# Proteins in large extracellular vesicles from human EDTA plasma processed within an hour (1 to 426 of 1707)

Blood from healthy adults was collected into K3EDTA tubes and centrifuged within an hour to platelet-poor plasma. Large extracellular vesicles were pelleted at 10,000 g and further purified by size exclusion chromatography. In circulating blood such vesicles come largely from red cells, platelets and leukocytes.

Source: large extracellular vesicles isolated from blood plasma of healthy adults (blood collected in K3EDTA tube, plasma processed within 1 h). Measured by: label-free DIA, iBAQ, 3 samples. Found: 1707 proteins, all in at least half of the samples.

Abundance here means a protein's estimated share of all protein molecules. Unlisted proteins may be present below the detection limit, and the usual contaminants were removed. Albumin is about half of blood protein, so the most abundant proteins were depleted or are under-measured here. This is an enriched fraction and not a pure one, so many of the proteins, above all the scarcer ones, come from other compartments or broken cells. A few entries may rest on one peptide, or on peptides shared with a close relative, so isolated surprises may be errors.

Rank	Gene	Protein id	Share (%)
1	HBA1	P69905	12
2	HBB	P68871	8.4
3	IGHG3	P01860	5.5
4	ACTG1	P63261	3.9
5	SLC4A1	P02730	3.9
6	TF	P02787	3.2
7	IGHM	P01871	3
8	IGKC	P01834	2.4
9	IGLC2	P0DOY2	2.1
10	APOH	P02749	2
11	HP	P00738	1.9
12	MINPP1	Q9UNW1	1.9
13	IGHG1	P01857	1.8
14	SLC2A1	P11166	1.8
15	TPM4	P67936	1.7
16	IGHA1	P01876	1.7
17	STOM	P27105	1.6
18	IGHG2	P01859	1.4
19	PPBP	P02775	1.4
20	FGB	P02675	1
21	IGHA2	P01877	0.92
22	FCN3	O75636	0.89
23	GP1BB	P13224	0.86
24	RAP1B	P61224	0.76
25	PF4V1	P10720	0.73
26	ITGA2B	P08514	0.72
27	FGA	P02671	0.69
28	APOA1	P02647	0.67
29	ITGB3	P05106	0.67
30	SPTA1	P02549	0.62
31	PRDX2	P32119	0.57
32	GC	P02774	0.52
33	SPTB	P11277	0.52
34	YWHAZ	P63104	0.49
35	FLNA	P21333	0.46
36	YWHAB	P31946	0.44
37	PFN1	P07737	0.42
38	VCL	P18206	0.42
39	FGG	P02679	0.4
40	TMSB4X	P62328	0.4
41	ANK1	P16157	0.4
42	MYL9	P24844	0.39
43	IGKV3-20	P01619	0.39
44	A2M	P01023	0.38
45	CA1	P00915	0.38
46	IGHV3OR16-9	A0A0B4J2B5	0.38
47	IGLL5	B9A064	0.33
48	EPB41	P11171	0.32
49	CFL1	P23528	0.32
50	CD47	Q08722	0.31
51	GSN	P06396	0.29
52	TLN1	Q9Y490	0.29
53	APOE	P02649	0.28
54	SERPINA1	P01009	0.28
55	C3	P01024	0.26
56	CD59	P13987	0.26
57	EPB42	P16452	0.25
58	F11R	Q9Y624	0.25
59	HBD	P02042	0.25
60	DMTN	Q08495	0.24
61	MYL6	P60660	0.24
62	HPX	P02790	0.24
63	CD9	P21926	0.23
64	CAVIN2	O95810	0.21
65	PPIA	P62937	0.21
66	C1QC	P02747	0.19
67	MYH9	P35579	0.19
68	ALDOA	P04075	0.18
69	TPM3	P06753	0.18
70	PRDX1	Q06830	0.18
71	CD36	P16671	0.18
72	RSU1	Q15404	0.17
73	IGHV3-30-3	P0DP02	0.17
74	MSN	P26038	0.17
75	CAT	P04040	0.16
76	PDIA3	P30101	0.15
77	ARL6IP5	O75915	0.15
78	JCHAIN	P01591	0.15
79	PF4	P02776	0.15
80	RAC1	P63000	0.15
81	SMIM1	B2RUZ4	0.15
82	CFH	P08603	0.14
83	FLOT1	O75955	0.14
84	TPM1	P09493	0.14
85	IGHG4	P01861	0.13
86	FERMT3	Q86UX7	0.13
87	IGKV4-1	P06312	0.13
88	HSPA8	P11142	0.13
89	CAP1	Q01518	0.12
90	FLOT2	Q14254	0.12
91	HLA-A	P04439	0.12
92	SLC14A1	Q13336	0.12
93	IGKV1-5	P01602	0.12
94	IGLV3-25	P01717	0.12
95	SLC2A14	Q8TDB8	0.12
96	CD5L	O43866	0.11
97	WBP2	Q969T9	0.11
98	RAB27B	O00194	0.11
99	VTN	P04004	0.11
100	GSTO1	P78417	0.11
101	TAGLN2	P37802	0.1
102	ITGB1	P05556	0.1
103	RAB11A	P62491	0.1
104	GP1BA	P07359	0.1
105	A1BG	P04217	0.1
106	CLU	P10909	0.1
107	GAPDH	P04406	0.1
108	IGKV2D-29	A0A075B6S2	0.1
109	ORM2	P19652	0.098
110	APCS	P02743	0.093
111	TUBA1B	P68363	0.092
112	THBS1	P07996	0.091
113	HSPA5	P11021	0.091
114	BSG	P35613	0.09
115	TUBB1	Q9H4B7	0.09
116	HRG	P04196	0.089
117	HLA-B	P01889	0.088
118	YWHAE	P62258	0.084
119	ACTN1	P12814	0.084
120	C1QB	P02746	0.083
121	F13A1	P00488	0.082
122	TTR	P02766	0.082
123	IGHV3-72	A0A0B4J1Y9	0.08
124	ORM1	P02763	0.08
125	ENO1	P06733	0.079
126	IGLV1-47	P01700	0.079
127	APOD	P05090	0.078
128	TUBB4B	P68371	0.077
129	PECAM1	P16284	0.074
130	GP5	P40197	0.074
131	PLG	P00747	0.074
132	C1QA	P02745	0.074
133	SNAP23	O00161	0.072
134	TPI1	P60174	0.071
135	RAB7A	P51149	0.071
136	PLEK	P08567	0.07
137	MPP1	Q00013	0.07
138	ARPC4	P59998	0.07
139	LDHA	P00338	0.069
140	VCP	P55072	0.066
141	ADD2	P35612	0.066
142	CYBRD1	Q53TN4	0.066
143	IGHV4-34	P06331	0.065
144	GP9	P14770	0.065
145	YWHAG	P61981	0.065
146	YWHAH	Q04917	0.063
147	IGHV3OR16-10	A0A075B7F0	0.062
148	C4A	P0C0L4	0.061
149	RDX	P35241	0.061
150	CFHR1	Q03591	0.061
151	SERPINA3	P01011	0.061
152	VASP	P50552	0.06
153	AMBP	P02760	0.06
154	APOC3	P02656	0.06
155	ACTB	P60709	0.06
156	ADD1	P35611	0.059
157	AHSG	P02765	0.058
158	PARVB	Q9HBI1	0.058
159	CA2	P00918	0.057
160	SH3BGRL3	Q9H299	0.056
161	LDHB	P07195	0.056
162	ILK	Q13418	0.056
163	RHCE	P18577	0.056
164	PPIB	P23284	0.055
165	IGLV2-14	P01704	0.054
166	PLP2	Q04941	0.054
167	KNG1	P01042	0.053
168	HSPE1	P61604	0.053
169	YWHAQ	P27348	0.053
170	FCER1G	P30273	0.052
171	SERPINC1	P01008	0.051
172	CD55	P08174	0.051
173	CAPZA1	P52907	0.05
174	ENSEMBL:ENSBTAP00000038253	ENSEMBL:ENSBTAP00000038253	0.049
175	AZGP1	P25311	0.049
176	IGKV3D-20	A0A0C4DH25	0.049
177	RAB6A	P20340	0.048
178	PSMA1	P25786	0.048
179	GNAI2	P04899	0.048
180	CALD1	Q05682	0.047
181	GYPC	P04921	0.046
182	PDLIM1	O00151	0.046
183	CD151	P48509	0.044
184	ARPC3	O15145	0.044
185	IGLV7-43	P04211	0.043
186	JAM3	Q9BX67	0.042
187	LIMS1	P48059	0.042
188	RAP1A	P62834	0.042
189	PSMA7	O14818	0.041
190	CLIC1	O00299	0.04
191	HSPA2	P54652	0.04
192	RAP2A	P10114	0.039
193	CCL5	P13501	0.039
194	RALB	P11234	0.037
195	FCN2	Q15485	0.037
196	SSBP1	Q04837	0.037
197	APOA2	P02652	0.037
198	COTL1	Q14019	0.037
199	RAP2B	P61225	0.036
200	CFB	P00751	0.036
201	BCAP31	P51572	0.036
202	TUBA4A	P68366	0.036
203	C4BPA	P04003	0.036
204	IGHV1-69D	A0A0B4J2H0	0.036
205	APOC2	P02655	0.035
206	PKM	P14618	0.035
207	PON1	P27169	0.035
208	EHD3	Q9NZN3	0.035
209	TMOD1	P28289	0.035
210	STX11	O75558	0.034
211	ITGA6	P23229	0.034
212	ARHGDIB	P52566	0.034
213	SAA4	P35542	0.034
214	ENDOD1	O94919	0.034
215	STX7	O15400	0.034
216	ST13	P50502	0.034
217	PARK7	Q99497	0.033
218	IGLV1-51	P01701	0.032
219	IGLV2-8	P01709	0.032
220	ITIH2	P19823	0.032
221	IGLV8-61	A0A075B6I0	0.032
222	PRKAR1A	P10644	0.032
223	WDR1	O75083	0.031
224	APOA4	P06727	0.031
225	SLC29A1	Q99808	0.031
226	RAB1B	Q9H0U4	0.031
227	CMTM6	Q9NX76	0.031
228	LYZ	P61626	0.031
229	NME2	P22392	0.03
230	AQP1	P29972	0.03
231	F2	P00734	0.03
232	RAN	P62826	0.029
233	IGLV2-11	P01706	0.029
234	IGLV2-18	A0A075B6J9	0.029
235	AFM	P43652	0.028
236	FN1	P02751	0.028
237	TMOD3	Q9NYL9	0.028
238	TMEM9	Q9P0T7	0.028
239	CDC42	P60953	0.028
240	FCGR2A	P12318	0.028
241	PTGS1	P23219	0.028
242	CLEC1B	Q9P126	0.028
243	SRC	P12931	0.027
244	GNAQ	P50148	0.026
245	ARPC5	O15511	0.026
246	IGHV3-7	P01780	0.026
247	IGLV9-49	A0A0B4J1Y8	0.026
248	SLC4A2	P04920	0.026
249	RAB10	P61026	0.026
250	ALAD	P13716	0.026
251	PSMB1	P20618	0.026
252	SERPING1	P05155	0.025
253	GLIPR2	Q9H4G4	0.025
254	IGHV3-74	A0A0B4J1X5	0.025
255	FYB1	O15117	0.025
256	MDH2	P40926	0.025
257	IGHV1-2	P23083	0.025
258	APOC4	P55056	0.024
259	TMBIM1	Q969X1	0.024
260	TALDO1	P37837	0.023
261	GNB2	P62879	0.023
262	ATP5F1B	P06576	0.023
263	NEXN	Q0ZGT2	0.023
264	NRGN	Q92686	0.023
265	ITIH4	Q14624	0.023
266	S100A4	P26447	0.023
267	RAB5A	P20339	0.022
268	ATP5PO	P48047	0.022
269	RAB14	P61106	0.022
270	CAPZB	P47756	0.022
271	IGLV2-23	P01705	0.022
272	RBP4	P02753	0.022
273	IGKV3D-15	A0A087WSY6	0.022
274	COX6C	P09669	0.022
275	SERPINB1	P30740	0.022
276	SVIP	Q8NHG7	0.021
277	ACTR3	P61158	0.021
278	GNA11	P29992	0.021
279	ADAM10	O14672	0.021
280	ATP5F1A	P25705	0.021
281	HSPB1	P04792	0.021
282	STXBP2	Q15833	0.021
283	BIN2	Q9UBW5	0.021
284	ACTR2	P61160	0.02
285	ZYX	Q15942	0.02
286	SRGN	P10124	0.02
287	CALR	P27797	0.019
288	IGLV1-40	P01703	0.019
289	ATP2A3	Q93084	0.019
290	PEBP1	P30086	0.019
291	ARHGDIA	P52565	0.019
292	PIP4K2A	P48426	0.018
293	CAPN1	P07384	0.018
294	APOL1	O14791	0.018
295	ARPC2	O15144	0.018
296	IGHV6-1	A0A0B4J1U7	0.018
297	PDCD6IP	Q8WUM4	0.018
298	PSMA4	P25789	0.018
299	RAB6B	Q9NRW1	0.018
300	CP	P00450	0.018
301	ARPC1B	O15143	0.017
302	PRKAR1B	P31321	0.017
303	ANXA5	P08758	0.017
304	VDAC3	Q9Y277	0.017
305	GPX1	P07203	0.017
306	TMEM40	Q8WWA1	0.017
307	SELENOP	P49908	0.017
308	GNB1	P62873	0.017
309	CORO1C	Q9ULV4	0.017
310	HSP90AA1	P07900	0.017
311	RHAG	Q02094	0.017
312	RAB5C	P51148	0.016
313	ERMAP	Q96PL5	0.016
314	PSMB4	P28070	0.016
315	MPIG6B	O95866	0.016
316	ITIH1	P19827	0.016
317	TMX1	Q9H3N1	0.016
318	SMIM5	Q71RC9	0.016
319	CORO1A	P31146	0.015
320	A0A0J9YY99	A0A0J9YY99	0.015
321	SLC25A5	P05141	0.015
322	F5	P12259	0.015
323	FABP5	Q01469	0.015
324	PSMB6	P28072	0.015
325	IGHV2-70D	A0A0C4DH43	0.015
326	YES1	P07947	0.015
327	SOD2	P04179	0.015
328	CYB5R3	P00387	0.015
329	NRAS	P01111	0.015
330	SNCA	P37840	0.015
331	GYG1	P46976	0.015
332	GDI2	P50395	0.015
333	IGKV1-8	A0A0C4DH67	0.015
334	ITGA2	P17301	0.014
335	LTF	P02788	0.014
336	PSMA6	P60900	0.014
337	PPIF	P30405	0.014
338	LAMP1	P11279	0.014
339	KEL	P23276	0.014
340	CYCS	P99999	0.014
341	CTSD	P07339	0.014
342	HLA-C	P10321	0.014
343	P4HB	P07237	0.014
344	CLTC	Q00610	0.014
345	SLIT1	O75093	0.014
346	IGKV2-30	P06310	0.013
347	EPS8L1	Q8TE68	0.013
348	CFI	P05156	0.013
349	SPN	P16150	0.013
350	NIPSNAP3A	Q9UFN0	0.013
351	PKLR	P30613	0.013
352	CD84	Q9UIB8	0.013
353	COX4I1	P13073	0.013
354	B2M	P61769	0.012
355	PSMA3	P25788	0.012
356	CANX	P27824	0.012
357	APEH	P13798	0.012
358	CD44	P16070	0.012
359	SELP	P16109	0.012
360	LYN	P07948	0.012
361	RASA3	Q14644	0.012
362	ALOX12	P18054	0.012
363	SLC2A3	P11169	0.012
364	RHOC	P08134	0.012
365	MTPN	P58546	0.012
366	PGD	P52209	0.012
367	CD58	P19256	0.012
368	SKAP2	O75563	0.012
369	PNP	P00491	0.012
370	ICAM2	P13598	0.012
371	BLVRB	P30043	0.012
372	RAC2	P15153	0.012
373	MLEC	Q14165	0.012
374	VAPA	Q9P0L0	0.012
375	PAICS	P22234	0.012
376	SOD1	P00441	0.012
377	CLTA	P09496	0.011
378	FKBP1A	P62942	0.011
379	CFHR3	Q02985	0.011
380	NUCB1	Q02818	0.011
381	PDCD10	Q9BUL8	0.011
382	HSPD1	P10809	0.011
383	CAPZA2	P47755	0.011
384	ATP1A1	P05023	0.011
385	CHMP4B	Q9H444	0.011
386	ENSEMBL:ENSBTAP00000024146	ENSEMBL:ENSBTAP00000024146	0.011
387	SH3BGRL2	Q9UJC5	0.011
388	IGLV4-69	A0A075B6H9	0.011
389	SERPINF2	P08697	0.011
390	VAMP8	Q9BV40	0.011
391	C1S	P09871	0.011
392	SEC22B	O75396	0.011
393	GOLGA3	Q08378	0.011
394	SCCPDH	Q8NBX0	0.01
395	DCTN2	Q13561	0.01
396	EEF1A1	P68104	0.01
397	ME2	P23368	0.01
398	APP	P05067	0.01
399	ABI1	Q8IZP0	0.01
400	M6PR	P20645	0.01
401	APOM	O95445	0.01
402	MDH1	P40925	0.01
403	NHERF1	O14745	0.0099
404	HSP90B1	P14625	0.0099
405	ANXA2	P07355	0.0098
406	DDOST	P39656	0.0098
407	DSTN	P60981	0.0097
408	TBCA	O75347	0.0096
409	AK1	P00568	0.0096
410	CRKL	P46109	0.0095
411	HPR	P00739	0.0094
412	PGK1	P00558	0.0094
413	MMRN1	Q13201	0.0094
414	APOB	P04114	0.0094
415	HPSE	Q9Y251	0.0093
416	MPST	P25325	0.0093
417	IGHV3-15	A0A0B4J1V0	0.0093
418	TBXAS1	P24557	0.0092
419	PRDX6	P30041	0.0092
420	SLC40A1	Q9NP59	0.0092
421	SPTBN1	Q01082	0.0091
422	GRB2	P62993	0.009
423	PTTG1IP	P53801	0.009
424	ATP2B1	P20020	0.0089
425	PSMC4	P43686	0.0089
426	PDGFA	P04085	0.0088

Red cell proteins lead the list: hemoglobin, band 3 (SLC4A1), the glucose transporter GLUT1, stomatin, erythrocytic spectrins, ankyrin-1 and protein 4.1. Platelet proteins such as integrin alpha-IIb and beta-3, GP1BB and platelet basic protein are also prominent, alongside immunoglobulins and other plasma proteins that co-isolate.